**Pyk, Pyruvate kinase in Drosophila melanogaster [O62619]**

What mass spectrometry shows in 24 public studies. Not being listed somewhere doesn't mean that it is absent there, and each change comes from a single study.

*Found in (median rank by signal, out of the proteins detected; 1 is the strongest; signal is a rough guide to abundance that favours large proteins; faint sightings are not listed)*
- preblastoderm embryo extract | no. 12 of 2500 (1 study)
- S2R+ cells | no. 19 of 4200 (1 study)
- prepupa | no. 42 of 6900 (1 study)
- larva | no. 41 of 5100 (2 studies, 40 to 42)
- head | no. 45 of 4600 (4 studies, 23 to 57)
- whole body | no. 56 of 2500 (4 studies, 32 to 95)
- embryo | no. 49 of 1600 (1 study)
- flight muscle | no. 97 of 2200 (1 study)
- S2 cells (Drosophila melanogaster with Cricket paralysis virus) | no. 87 of 1400 (1 study)
- S2 cells | no. 90 of 1400 (1 study)
- testis | no. 190 of 5700 (1 study)
- midgut | no. 120 of 1400 (3 studies, 67 to 160)
- female reproductive tract | no. 150 of 1700 (1 study)
- trachea | no. 110 of 700 (1 study)
- male accessory gland | no. 270 of 1500 (1 study)

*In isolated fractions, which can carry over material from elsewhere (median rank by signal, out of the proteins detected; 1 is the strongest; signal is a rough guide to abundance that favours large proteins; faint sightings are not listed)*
- brain, mitochondria | no. 10 of 2000 (1 study)
- L2-4 cells, cytoplasm | no. 110 of 3300 (1 study)
- L2-4 cells, soluble nuclear extract | no. 160 of 3800 (1 study)
- L2-4 cells, membranes | no. 170 of 3900 (1 study)
- L2-4 cells, chromatin | no. 180 of 3400 (1 study)
- S2 cells, lipid droplets | no. 240 of 4100 (1 study)
- L2-4 cells, final pellet | no. 320 of 3300 (1 study)
- embryo, nuclear matrix | no. 240 of 1300 (1 study)
- Kc167 cells, nucleus | no. 1100 of 3600 (1 study)

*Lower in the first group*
- fat body of third instar Drosophila melanogaster larvae | POLγ exonuclease-deficient mtDNA mutator vs tamas wild-type control | 1.9x (n=4)